## yxeB Iron(3+)-hydroxamate-binding protein YxeB in Bacillus subtilis

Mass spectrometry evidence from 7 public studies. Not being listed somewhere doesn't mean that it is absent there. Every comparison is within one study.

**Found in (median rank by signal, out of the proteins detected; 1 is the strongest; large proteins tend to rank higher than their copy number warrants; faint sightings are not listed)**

* pellicle biofilm | no. 300 of 2500 (1 study)
* cultured cells | no. 330 of 1700 (5 studies, 180 to 610)
* spores | no. 800 of 1300 (1 study)

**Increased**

* transition phase vs late exponential phase, wild type, in Bacillus subtilis 168 cells grown in LB: 2x (n=4)
* transition phase vs late exponential phase, ymcA deletion, in Bacillus subtilis 168 cells grown in LB: 1.9x (n=4)
* 20 h vs 8 h of biofilm growth, in pellicle biofilm of Bacillus subtilis NCIB 3610: 5.6x (n=3)
* 32 h vs 8 h of biofilm growth, in pellicle biofilm of Bacillus subtilis NCIB 3610: 3x (n=3)

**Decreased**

* 3% ethanol (60 min) vs untreated, in stressosome deletion strain, in Bacillus subtilis PY79 cells with clean deletion of rsbRA-rsbS and all other stressosome components: 1.7x (n=3)
* 3% ethanol (60 min) vs untreated, in rsbRA/rsbS stop-codon strain, in Bacillus subtilis PY79 cells with stop codons in rsbRA and rsbS and deletion of other stressosome components: 2.3x (n=3)